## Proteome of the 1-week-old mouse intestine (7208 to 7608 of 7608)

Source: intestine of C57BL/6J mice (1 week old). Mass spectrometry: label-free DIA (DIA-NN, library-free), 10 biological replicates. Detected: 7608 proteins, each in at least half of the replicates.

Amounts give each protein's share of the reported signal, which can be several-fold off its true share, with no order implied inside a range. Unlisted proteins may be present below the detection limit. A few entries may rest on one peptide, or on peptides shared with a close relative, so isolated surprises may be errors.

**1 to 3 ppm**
Abcd4 (Lysosomal cobalamin transporter ABCD4); Abl1 (Tyrosine-protein kinase ABL1); Accs (1-aminocyclopropane-1-carboxylate synthase-like protein 1); Acd (Adrenocortical dysplasia protein); Adck5 (Uncharacterized aarF domain-containing protein kinase 5); Agap1 (Arf-GAP with GTPase, ANK repeat and PH domain-containing protein 1); Agr3 (Anterior gradient protein 3); Agtr2 (Type-2 angiotensin II receptor); Anks3 (Ankyrin repeat and SAM domain-containing protein 3).
Ano1 (Anoctamin-1); Arhgap30 (Rho GTPase-activating protein 30); Arhgap4 (Rho GTPase-activating protein 4); Arsk (Arylsulfatase K); Atrn (Attractin); B3galt6 (Beta-1,3-galactosyltransferase 6); Bap1 (Ubiquitin carboxyl-terminal hydrolase BAP1); Birc5 (Baculoviral IAP repeat-containing protein 5); Bud23 (18S rRNA (guanine-N(7))-methyltransferase).
C2cd5 (C2 domain-containing protein 5); Cacna1d (Voltage-dependent L-type calcium channel subunit alpha-1D); Camk2n1 (Calcium/calmodulin-dependent protein kinase II inhibitor 1); Capn13 (Calpain-13); Castor2 (Cytosolic arginine sensor for mTORC1 subunit 2); Cby1 (Protein chibby homolog 1); Ccdc149 (Coiled-coil domain-containing 149); Ccdc69 (Coiled-coil domain-containing protein 69); Cd180 (CD180 antigen).
Cdk7 (Cyclin-dependent kinase 7); Cep192 (Centrosomal protein 192); Cep68 (Centrosomal protein of 68 kDa); Chd1 (Chromodomain-helicase-DNA-binding protein 1); Chd7 (Chromodomain-helicase-DNA-binding protein 7); Clmp (CXADR-like membrane protein); Cmss1 (Protein CMSS1); Cnot6l (CCR4-NOT transcription complex subunit 6-like); Cntrob (Centrobin).
Cradd (Death domain-containing protein CRADD); Cyb5r1 (NADH-cytochrome b5 reductase 1); Cyp2d22 (Cytochrome P450); Cyp4f13 (Cytochrome P450 CYP4F13); Daam2 (Disheveled-associated activator of morphogenesis 2); Dap (Death-associated protein 1); Dcaf13 (DDB1- and CUL4-associated factor 13); Ddx24 (ATP-dependent RNA helicase DDX24); Ddx52 (Probable ATP-dependent RNA helicase DDX52).
Dhps (Deoxyhypusine synthase); Dhx34 (Probable ATP-dependent RNA helicase DHX34); Dnajc21 (DnaJ homolog subfamily C member 21); Dok2 (Docking protein 2); Dpf3 (Zinc finger protein DPF3); Dph1 (2-(3-amino-3-carboxypropyl)histidine synthase subunit 1); Edem2 (ER degradation-enhancing alpha-mannosidase-like protein 2); Efna5 (Ephrin-A5); Egflam (Pikachurin).
Ehmt1 (Histone-lysine N-methyltransferase EHMT1); Eif2s3y (Eukaryotic translation initiation factor 2 subunit 3, Y-linked); Elovl1 (Very long chain fatty acid elongase 1); Epc1 (Enhancer of polycomb homolog 1); Epha1 (Ephrin type-A receptor 1); Eri3 (ERI1 exoribonuclease 3); Faim (Fas apoptotic inhibitory molecule 1); Fam118b (Protein FAM118B); Fam193a (Protein FAM193A).
Fam47e (Family with sequence similarity 47, member E); Fbxw8 (F-box/WD repeat-containing protein 8); Fmc1 (Protein FMC1 homolog); Fut2 (Galactoside alpha-(1,2)-fucosyltransferase 2); Galnt5 (Polypeptide N-acetylgalactosaminyltransferase 5); Gata5 (Transcription factor GATA-5); Gigyf1 (GRB10-interacting GYF protein 1); Gm3336 (Predicted gene 3336); Gm8011 (Predicted gene 8011).
Gng8 (Guanine nucleotide-binding protein G(I)/G(S)/G(O) subunit gamma-8); Gnl2 (Nucleolar GTP-binding protein 2); Gpatch4 (G patch domain-containing protein 4); Gpr158 (Metabotropic glycine receptor); Gpr89 (Golgi pH regulator); Gtf2h2 (General transcription factor IIH subunit 2); Hdhd5 (Haloacid dehalogenase-like hydrolase domain-containing 5); Helb (DNA helicase B); Hif1an (Hypoxia-inducible factor 1-alpha inhibitor).
Hnf4g (Hepatocyte nuclear factor 4-gamma); Hycc1 (Hyccin); Ift81 (Intraflagellar transport protein 81 homolog); Ighv1-18 (Immunoglobulin heavy variable V1-18); Ighv14-2 (Immunoglobulin heavy variable 14-2); Ighv6-5 (Immunoglobulin heavy variable V6-5); Iqsec2 (IQ motif and SEC7 domain-containing protein 2); Irs1 (Insulin receptor substrate 1); Irs2 (Insulin receptor substrate 2).
Kcnd1 (A-type voltage-gated potassium channel KCND1); Kdm3a (Lysine-specific demethylase 3A); Klhdc4 (Kelch domain-containing protein 4); Klhl42 (Kelch-like protein 42); Lin37 (Protein lin-37 homolog); Lnx2 (Ligand of Numb protein X 2); Lrrc8c (Volume-regulated anion channel subunit LRRC8C); Lrsam1 (E3 ubiquitin-protein ligase LRSAM1); Marf1 (Meiosis regulator and mRNA stability factor 1).
Mark1 (Serine/threonine-protein kinase MARK1); Mcoln1 (Mucolipin-1); Mcpt1 (Mast cell protease 1); Med19 (Mediator of RNA polymerase II transcription subunit 19); Mettl1 (tRNA (guanine-N(7)-)-methyltransferase); Mettl9 (Protein-L-histidine N-pros-methyltransferase); Mief1 (Mitochondrial dynamics protein MID51); Mier3 (Mesoderm induction early response protein 3); Mios (GATOR2 complex protein MIOS).
Mlh1 (DNA mismatch repair protein Mlh1); Mlst8 (Target of rapamycin complex subunit LST8); Mrpl51 (Large ribosomal subunit protein mL51); Msl2 (E3 ubiquitin-protein ligase MSL2); Mthfr (Methylenetetrahydrofolate reductase (NADPH)); Mtmr7 (Phosphatidylinositol-3-phosphate phosphatase MTMR7); Mtrf1l (Peptide chain release factor 1-like, mitochondrial); Myct1 (Myc target protein 1); N4bp3 (NEDD4-binding protein 3).
Ncoa3 (Nuclear receptor coactivator 3); Nle1 (Notchless protein homolog 1); Nlrx1 (NLR family member X1); Nme4 (Nucleoside diphosphate kinase, mitochondrial); Noc2l (Nucleolar complex protein 2 homolog); Noc4l (Nucleolar complex protein 4 homolog); Nol10 (Nucleolar protein 10); Npy (Pro-neuropeptide Y); Nr1h4 (Bile acid receptor).
Nsd1 (Histone-lysine N-methyltransferase, H3 lysine-36 specific); Osbpl10 (Oxysterol-binding protein-related protein 10); Osbpl7 (Oxysterol-binding protein); Pacs2 (Phosphofurin acidic cluster sorting protein 2); Patz1 (POZ (BTB) and AT hook-containing zinc finger 1); Paxx (Protein PAXX); Pcdh18 (Protocadherin 18); Pdp1 ([Pyruvate dehydrogenase [acetyl-transferring]]-phosphatase 1, mitochondrial); Pgm2l1 (Glucose 1,6-bisphosphate synthase).
Pgs1 (CDP-diacylglycerol--glycerol-3-phosphate 3-phosphatidyltransferase, mitochondrial); Phlpp1 (PH domain leucine-rich repeat-containing protein phosphatase 1); Pip4p2 (Type 2 phosphatidylinositol 4,5-bisphosphate 4-phosphatase); Pitpnm1 (Membrane-associated phosphatidylinositol transfer protein 1); Pitx1 (Pituitary homeobox 1); Pkd2 (Polycystin-2); Pkia (cAMP-dependent protein kinase inhibitor alpha); Plaur (Urokinase plasminogen activator surface receptor); Plod2 (Procollagen-lysine,2-oxoglutarate 5-dioxygenase 2).
Plpp6 (Polyisoprenoid diphosphate/phosphate phosphohydrolase PLPP6); Polr3d (DNA-directed RNA polymerase III subunit RPC4); Ppm1e (Protein phosphatase 1E); Ppp4r3b (Serine/threonine-protein phosphatase 4 regulatory subunit 3B); Prkcz (Protein kinase C zeta type); Psd4 (PH and SEC7 domain-containing protein 4); Psmg3 (Proteasome assembly chaperone 3); Ptcd1 (Pentatricopeptide repeat-containing protein 1, mitochondrial); Ptpn21 (Tyrosine-protein phosphatase non-receptor type 21).
Q8R092 (Protein C1orf43 homolog); Q8VCE4 (Uncharacterized protein C9orf40 homolog); Q9D8L0 (Uncharacterized protein C11orf52 homolog); Ralgps2 (Ras-specific guanine nucleotide-releasing factor RalGPS2); Ranbp6 (Ran-binding protein 6); Rangrf (Ran guanine nucleotide release factor); Rapgef3 (Rap guanine nucleotide exchange factor 3); Rb1cc1 (RB1-inducible coiled-coil protein 1); Rbks (Ribokinase).
Rbl1 (Retinoblastoma-like protein 1); Reep1 (Receptor expression-enhancing protein 1); Reln (Reelin); Rffl (E3 ubiquitin-protein ligase rififylin); Rfx5 (DNA-binding protein Rfx5); Rgl2 (Ral guanine nucleotide dissociation stimulator-like 2); Rgs12 (Regulator of G-protein signaling 12); Rin3 (Ras and Rab interactor 3); Rnf135 (E3 ubiquitin-protein ligase RNF135).
Rnf146 (E3 ubiquitin-protein ligase RNF146); Rnf149 (E3 ubiquitin-protein ligase RNF149); Rnf187 (E3 ubiquitin-protein ligase RNF187); Rnf34 (E3 ubiquitin-protein ligase RNF34); Robo1 (Roundabout homolog 1); Ror1 (Inactive tyrosine-protein kinase transmembrane receptor ROR1); Rpl32-ps (Putative large ribosomal subunit protein eL32'); Rpp30 (Ribonuclease P protein subunit p30); Rtn4ip1 (NAD(P)H oxidoreductase RTN4IP1, mitochondrial).
Rtp4 (Receptor-transporting protein 4); Rxrb (Retinoic acid receptor RXR-beta); Sacs (Sacsin); Saraf (Store-operated calcium entry-associated regulatory factor); Scarf1 (Scavenger receptor class F member 1); Scube2 (Signal peptide, CUB and EGF-like domain-containing protein 2); Secisbp2 (Selenocysteine insertion sequence-binding protein 2); Serpinb11 (Serpin B11); Setd1b (Histone-lysine N-methyltransferase SETD1B).
Shb (SH2 domain-containing adapter protein B); Shroom1 (Protein Shroom1); Siglec12 (Sialic acid-binding Ig-like lectin 12); Sirt5 (NAD-dependent protein deacylase sirtuin-5, mitochondrial); Slc12a6 (Solute carrier family 12 member 6); Slc26a6 (Solute carrier family 26 member 6); Slc35b4 (Nucleotide sugar transporter SLC35B4); Smg1 (Serine/threonine-protein kinase SMG1); Sox6 (Transcription factor SOX-6).
Srcin1 (SRC kinase signaling inhibitor 1); Srd5a3 (Polyprenal reductase); Ssh2 (Protein phosphatase Slingshot homolog 2); Stau2 (Double-stranded RNA-binding protein Staufen homolog 2); Stxbp5 (Syntaxin-binding protein 5); Stxbp5l (Syntaxin-binding protein 5-like); Suds3 (Sin3 histone deacetylase corepressor complex component SDS3); Sult2b1 (Sulfotransferase 2B1); Svbp (Small vasohibin-binding protein).
Syde1 (Rho GTPase-activating protein SYDE1); Syt5 (Synaptotagmin-5); Tab3 (TGF-beta-activated kinase 1 and MAP3K7-binding protein 3); Taf8 (Transcription initiation factor TFIID subunit 8); Tbrg1 (Transforming growth factor beta regulator 1); Tcf20 (Transcription factor 20); Tefm (Transcription elongation factor, mitochondrial); Tfap4 (Activator protein 4); Timeless (Protein timeless homolog).
Timm22 (Mitochondrial import inner membrane translocase subunit Tim22); Tmem143 (Transmembrane protein 143); Tmem147 (BOS complex subunit TMEM147); Tmem164 (Transmembrane protein 164); Tmem223 (Transmembrane protein 223); Tmem35a (Novel acetylcholine receptor chaperone); Tmem63a (Mechanosensitive cation channel TMEM63A); Tnfrsf21 (Tumor necrosis factor receptor superfamily member 21); Tnrc6c (Trinucleotide repeat-containing gene 6C protein).
Tp53rkb (EKC/KEOPS complex subunit Tp53rkb); Tpcn1 (Two pore calcium channel protein 1); Trarg1 (Trafficking regulator of GLUT4 1); Trim21 (E3 ubiquitin-protein ligase TRIM21); Trim65 (E3 ubiquitin-protein ligase TRIM65); Trmu (Mitochondrial tRNA-specific 2-thiouridylase 1); Ttc7b (Tetratricopeptide repeat protein 7B); Ttll11 (Tubulin polyglutamylase TTLL11); Ulk1 (Serine/threonine-protein kinase ULK1).
Usp1 (Ubiquitin carboxyl-terminal hydrolase 1); Utp18 (U3 small nucleolar RNA-associated protein 18 homolog); Utp6 (U3 small nucleolar RNA-associated protein 6 homolog); Uvssa (UV-stimulated scaffold protein A); Vezt (Vezatin); Vps13a (Intermembrane lipid transfer protein VPS13A); Wdcp (WD repeat and coiled-coil-containing protein); Wdr45 (WD repeat domain phosphoinositide-interacting protein 4); Wdr6 (tRNA (34-2'-O)-methyltransferase regulator WDR6).
Wdr73 (Integrator complex assembly factor WDR73); Wdr74 (WD repeat-containing protein 74); Wdr81 (WD repeat-containing protein 81); Wnt5a (Protein Wnt-5a); Xpo6 (Exportin-6); Xxylt1 (Xyloside xylosyltransferase 1); Xylt2 (Xylosyltransferase 2); Zer1 (Protein zer-1 homolog); Zfand3 (AN1-type zinc finger protein 3).
Zfp217 (Zinc finger protein 217); Zfp810 (Zinc finger protein 810); Znf131 (Zinc finger protein 131); Znf516 (Zinc finger protein 516); Znf609 (Zinc finger protein 609); Zswim4 (Zinc finger SWIM domain-containing protein 4).

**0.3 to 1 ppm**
1700010I14Rik (GI:13385330); 9930021J03Rik (RIKEN cDNA 9930021J03 gene); Abcc4 (ATP-binding cassette sub-family C member 4); Abl2 (Tyrosine-protein kinase ABL2); Adamtsl5 (ADAMTS-like 5); Aktip (AKT-interacting protein); Alg10b (Dol-P-Glc:Glc(2)Man(9)GlcNAc(2)-PP-Dol alpha-1,2-glucosyltransferase); Alkbh7 (Alpha-ketoglutarate-dependent dioxygenase alkB homolog 7, mitochondrial); Ap4s1 (AP-4 complex subunit sigma-1); Apc2 (Adenomatous polyposis coli protein 2); Arfrp1 (ADP-ribosylation factor-related protein 1); Armc5 (Armadillo repeat-containing protein 5); Bend3 (BEN domain-containing protein 3); Bmal2 (Basic helix-loop-helix ARNT-like protein 2); Bmpr2 (Bone morphogenetic protein receptor type-2); Bri3 (Membrane protein BRI3); Card10 (Caspase recruitment domain-containing protein 10); Ccdc127 (Coiled-coil domain-containing protein 127); Cdc27 (Cell division cycle protein 27 homolog); Cdca5 (Sororin); Cdk5rap2 (CDK5 regulatory subunit-associated protein 2); Cdkal1 (Threonylcarbamoyladenosine tRNA methylthiotransferase); Cep250 (Centrosome-associated protein CEP250); Ctc1 (CST complex subunit CTC1); Ctla2a (Protein CTLA-2-alpha); Cyp3a25 (Cytochrome P450 3A25); Ddx59 (Probable ATP-dependent RNA helicase DDX59); Dgkd (Diacylglycerol kinase delta); Dock11 (Dedicator of cytokinesis protein 11).
Dop1a (Protein DOP1A); E2f2 (Transcription factor E2F2); Ears2 (Nondiscriminating glutamyl-tRNA synthetase EARS2, mitochondrial); Eif2ak3 (Eukaryotic translation initiation factor 2-alpha kinase 3); Epg5 (Ectopic P granules protein 5 homolog); Erbb3 (Receptor tyrosine-protein kinase erbB-3); Ercc4 (DNA repair endonuclease XPF); Ercc5 (DNA excision repair protein ERCC-5); Exosc3 (Exosome complex component RRP40); Fam151b (Protein FAM151B); Fam171a1 (Family with sequence similarity 171, member A1); Fam210b (Protein FAM210B, mitochondrial); Fam221a (Protein FAM221A); Fap (Prolyl endopeptidase FAP); Fbxl19 (F-box/LRR-repeat protein 19); Fbxl8 (F-box/LRR-repeat protein 8); Fbxw11 (F-box/WD repeat-containing protein 11); Fv1 (Friend virus susceptibility protein 1); Ggt7 (Glutathione hydrolase 7); Gngt2 (Guanine nucleotide-binding protein G(I)/G(S)/G(O) subunit gamma-T2); Gnpat (Dihydroxyacetone phosphate acyltransferase); Gpr155 (Lysosomal cholesterol signaling protein); Gtpbp3 (5-taurinomethyluridine-[tRNA] synthase subunit GTPB3, mitochondrial); H2-Q4 (Histocompatibility 2, Q region locus 4); Hexd (Hexosaminidase D); Hltf (Helicase-like transcription factor); Igf1 (Insulin-like growth factor 1); Ighv3-6 (Ig heavy chain V region 3-6); Ighv4-1 (Immunoglobulin heavy variable 4-1).
Igkv19-93 (Immunoglobulin kappa chain variable 19-93); Igkv8-19 (Immunoglobulin kappa variable 8-19); Kansl1 (KAT8 regulatory NSL complex subunit 1); Kcnmb1 (Calcium-activated potassium channel subunit beta-1); Kctd14 (Potassium channel tetramerisation domain-containing 14); L3mbtl3 (Lethal(3)malignant brain tumor-like protein 3); Loxl2 (Lysyl oxidase homolog 2); Med24 (Mediator of RNA polymerase II transcription subunit 24); Mettl14 (N(6)-adenosine-methyltransferase non-catalytic subunit METTL14); Mettl18 (Histidine protein methyltransferase 1 homolog); Mid1ip1 (Mid1-interacting protein 1); Mkln1 (Muskelin); Ndc1 (Nucleoporin NDC1); Ndc80 (Kinetochore protein NDC80 homolog); Ndfip2 (NEDD4 family-interacting protein 2); Ndst2 (Bifunctional heparan sulfate N-deacetylase/N-sulfotransferase 2); Necab2 (N-terminal EF-hand calcium-binding protein 2); Nek1 (Serine/threonine-protein kinase Nek1); Npdc1 (Neural proliferation differentiation and control protein 1); Orc1 (Origin recognition complex subunit 1); Pcnx3 (Pecanex-like protein 3); Pdss2 (All trans-polyprenyl-diphosphate synthase PDSS2); Pear1 (Platelet endothelial aggregation receptor 1); Phlda1 (Pleckstrin homology-like domain family A member 1); Phospho2 (Pyridoxal phosphate phosphatase PHOSPHO2); Pias1 (E3 SUMO-protein ligase PIAS1); Piezo1 (Piezo-type mechanosensitive ion channel component 1); Pigbos1 (Pigb opposite strand 1); Pik3c2b (Phosphatidylinositol-4-phosphate 3-kinase catalytic subunit type 2 beta).
Pitpnc1 (Cytoplasmic phosphatidylinositol transfer protein 1); Pkdcc (Extracellular tyrosine-protein kinase PKDCC); Pla2g6 (85/88 kDa calcium-independent phospholipase A2); Polr1e (DNA-directed RNA polymerase I subunit RPA49); Polr3e (DNA-directed RNA polymerase III subunit RPC5); Pop5 (Ribonuclease P/MRP protein subunit POP5); Ptpn3 (Tyrosine-protein phosphatase non-receptor type 3); Ptpre (Receptor-type tyrosine-protein phosphatase epsilon); Pycr1 (Pyrroline-5-carboxylate reductase 1, mitochondrial); Q9D9H8 (Mitochondrial protein C2orf69 homolog); Rgma (Repulsive guidance molecule A); Ric1 (Guanine nucleotide exchange factor subunit RIC1); Rit1 (GTP-binding protein Rit1); Rnf168 (E3 ubiquitin-protein ligase RNF168); Rpap2 (Putative RNA polymerase II subunit B1 CTD phosphatase Rpap2); Rrp8 (Ribosomal RNA-processing protein 8); Scgb1b2 (ABPA2); Sec22a (Vesicle-trafficking protein SEC22a); Sft2d1 (Vesicle transport protein SFT2A); Slc15a4 (Solute carrier family 15 member 4); Slc25a40 (Mitochondrial glutathione transporter SLC25A40); Smarca1 (SWI/SNF-related matrix-associated actin-dependent regulator of chromatin subfamily A member 1); Smg7 (Nonsense-mediated mRNA decay factor SMG7); Smim14 (Small integral membrane protein 14); Smn1 (Survival motor neuron protein); Sp2 (Transcription factor Sp2); Spn (Leukosialin); St6galnac2 (Alpha-N-acetylgalactosaminide alpha-2,6-sialyltransferase 2); Supt3 (SPT3, SAGA and STAGA complex component).
Tepsin (AP-4 complex accessory subunit Tepsin); Tinf2 (TERF1-interacting nuclear factor 2); Tmem102 (Transmembrane protein 102); Tmprss15 (Enteropeptidase); Tnrc6a (Trinucleotide repeat-containing gene 6A protein); Tor2a (Torsin-2A); Trappc2 (Trafficking protein particle complex subunit 2); Trmt10a (tRNA methyltransferase 10 homolog A); Trmt44 (Probable tRNA (uracil-O(2)-)-methyltransferase); Tsen54 (tRNA-splicing endonuclease subunit Sen54); Tspoap1 (Peripheral-type benzodiazepine receptor-associated protein 1); Ttc27 (Tetratricopeptide repeat protein 27); Ttc28 (Tetratricopeptide repeat protein 28); Unc93b1 (Protein unc-93 homolog B1); Usp40 (Ubiquitin carboxyl-terminal hydrolase 40); Vsig1 (V-set and immunoglobulin domain-containing protein 1); Wdr59 (GATOR2 complex protein WDR59); Xpa (DNA repair protein complementing XP-A cells homolog); Zbtb1 (Zinc finger and BTB domain-containing protein 1); Zfp644 (Zinc finger protein 644); Zfy2 (Zinc finger Y-chromosomal protein 2); Zfyve27 (Protrudin); Znf703 (Zinc finger protein 703).

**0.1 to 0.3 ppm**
Chrm2 (Muscarinic acetylcholine receptor M2); Cnep1r1 (Nuclear envelope phosphatase-regulatory subunit 1); Ly6g2 (Lymphocyte antigen 6 complex, locus G2); Mgmt (Methylated-DNA--protein-cysteine methyltransferase).